== Grm3 (Metabotropic glutamate receptor 3) in Mus musculus ==

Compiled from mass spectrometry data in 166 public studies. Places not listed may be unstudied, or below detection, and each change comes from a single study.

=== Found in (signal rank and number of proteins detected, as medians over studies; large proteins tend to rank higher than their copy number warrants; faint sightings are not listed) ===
* astrocytes  rank 500 of 6200 (1 study)
* prefrontal cortex  rank 560 of 5600 (4 studies, 330 to 800)
* medial prefrontal cortex  rank 380 of 2400 (1 study)
* cerebral microvessels  rank 400 of 2300 (1 study)
* thalamus  rank 820 of 5200 (2 studies, 610 to 1000)
* cerebral cortex  rank 790 of 4500 (15 studies, middle half 550 to 1100)
* striatum  rank 870 of 5400 (8 studies, middle half 710 to 930)
* frontal cortex  rank 840 of 4200 (3 studies, 540 to 1200)
* corpus callosum  rank 940 of 5100 (2 studies, 880 to 1000)
* brain  rank 960 of 5000 (42 studies, middle half 700 to 1200)
* hippocampus  rank 1000 of 4200 (43 studies, middle half 840 to 1300)
* cortex  rank 930 of 3400 (4 studies, 640 to 1300)
* brainstem  rank 1200 of 5000 (2 studies, 1000 to 1300)
* motor cortex  rank 840 of 2100 (1 study)
* forebrain  rank 1700 of 7600 (1 study)
* dentate gyrus  rank 1500 of 4700 (1 study)
* hypothalamus  rank 1800 of 6300 (5 studies, 1400 to 2200)
* caudate putamen  rank 1000 of 1500 (1 study)
* nucleus accumbens  rank 1100 of 1700 (4 studies, 840 to 1700)
* dentate gyrus granule cell layer  rank 1800 of 3700 (1 study)
* hippocampal CA pyramidal cell layer  rank 1800 of 3800 (1 study)
* hippocampal neurons  rank 2700 of 8000 (1 study)
* ventral tegmental area  rank 1900 of 3200 (1 study)
* spinal cord  rank 2400 of 5300 (2 studies, 2100 to 2800)
* mixed forebrain culture  rank 2100 of 3300 (1 study)
* brain endothelial cells  rank 3000 of 5500 (3 studies, 2900 to 4700)
* spinal cord stem cell cultures  rank 2800 of 4900 (1 study)
* primary neurons  rank 4000 of 9200 (1 study)
* cortical neurons  rank 3300 of 6000 (1 study)
* cerebellum  rank 3400 of 6000 (7 studies, 1700 to 4600)
* microglia  rank 4400 of 6300 (1 study)

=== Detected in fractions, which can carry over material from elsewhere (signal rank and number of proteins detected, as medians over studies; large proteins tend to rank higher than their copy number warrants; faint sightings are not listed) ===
* cerebral cortex, synaptic fraction  rank 160 of 1700 (1 study)
* forebrain, integral membranes  rank 170 of 1900 (1 study)
* prefrontal cortex, synaptic membranes  rank 300 of 3100 (1 study)
* hippocampus, autophagic vesicles  rank 260 of 1800 (1 study)
* cerebral cortex, synaptosomes  rank 490 of 6400 (2 studies, 430 to 550)
* cerebral cortex, synaptoneurosomes  rank 460 of 5500 (2 studies, 290 to 620)
* brain, extracellular vesicles  rank 270 of 1700 (4 studies, 220 to 450)
* brain, synaptic vesicles  rank 370 of 3100 (1 study)
* brain, synaptoneurosomes  rank 440 of 4300 (1 study)
* hippocampus, synaptic membranes  rank 360 of 2900 (1 study)
* striatum, synaptic membranes  rank 370 of 2700 (2 studies, 340 to 400)
* brain, membranes  rank 450 of 3900 (3 studies, 240 to 580)
* hippocampus, synaptosomes  rank 540 of 4900 (4 studies, 360 to 860)
* striatum, synaptosomes  rank 700 of 7800 (1 study)
* synaptosomes  rank 460 of 3000 (1 study)
* striatum synaptosomes, synaptosomes  rank 430 of 2500 (1 study)
* brain, mitochondria  rank 590 of 2400 (1 study)
* hippocampus, FACS-sorted mossy fiber synaptosomes  rank 670 of 2400 (1 study)
* frontal cortex, synaptosomes  rank 830 of 3000 (1 study)
* brain microvessels, microvascular fragments  rank 1500 of 9100 (1 study)
* inferior colliculus, synaptosome-enriched P2 fraction  rank 1100 of 4700 (1 study)
* cerebral cortex, cytosol  rank 1700 of 8200 (1 study)

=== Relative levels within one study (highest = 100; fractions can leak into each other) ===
* brain 100, liver 15, kidney 12
* cerebral cortex 100, hippocampus 61, cerebellum 26
* brain 100, kidney 25, liver 20
* dorsal spinal cord 100, dorsal root ganglion 19
* frontal cortex 100, hippocampus 60, striatum 54, tectum 42, down to cerebellum 14

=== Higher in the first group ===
* neocortex lysate of CD-1 mice; P0 vs E17: 12-fold (n=3)
* polysome fraction from neocortex of CD-1 mice; E17 vs E15.5: 5.9-fold (n=3)

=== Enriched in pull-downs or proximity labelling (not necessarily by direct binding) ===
* biotin-labeled proteins enriched from mouse cerebellum after in vivo photo-proximity labeling with GRID2 nanobody Nb381-DBF and labeling reagent 3 (Hyd-PEG4-dBt); light irradiation (100 mA) vs no light: 2-fold (n=2)
* biotin-labeled proteins enriched from mouse cerebellum after in vivo photo-proximity labeling with labeling reagent 2; Nb381-DBF (GRID2-targeted) vs MBF-COOH photosensitizer: quantified only in Nb381-DBF (n=2)
* primary hippocampal neurons from wild-type neonatal mice cultured to DIV12, biotinylated by antibody-guided proximity labeling; anti-IgLON5 antibody-induced IgLON5 cluster proximity labeling vs control IgG labeling: 2.8-fold (n=4)
* nanobody pull-downs from prefrontal cortex of adult C57BL/6J mice; anti-mGlu2 nanobody pull-down vs non-targeting control nanobody pull-down: 7.1-fold (n=3)

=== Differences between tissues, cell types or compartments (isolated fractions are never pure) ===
* Mus musculus; brain capillary fraction vs whole brain lysate: 3.9-fold lower (n=4)
* Mus musculus; isolated brain endothelial cells vs full brain tissue: 3.7-fold lower (n=4)
* Mus musculus synaptic membranes; cerebellum vs hippocampus, males: 4.4-fold lower (n=4)
* Mus musculus; cerebellum vs frontal cortex: 6.8-fold lower (n=8)
* Mus musculus; dorsal spinal cord vs dorsal root ganglia: 5.3-fold higher (n=6)
* Mus musculus; hippocampus vs cerebral cortex: 1.5-fold lower (n=16)
* Mus musculus; kidney vs brain: 8.3-fold lower (n=2)
* Mus musculus; kidney vs brain: 4-fold lower (n=2)
* Mus musculus; liver vs brain: 6.9-fold lower (n=2)
* Mus musculus; liver vs brain: 5.1-fold lower (n=2)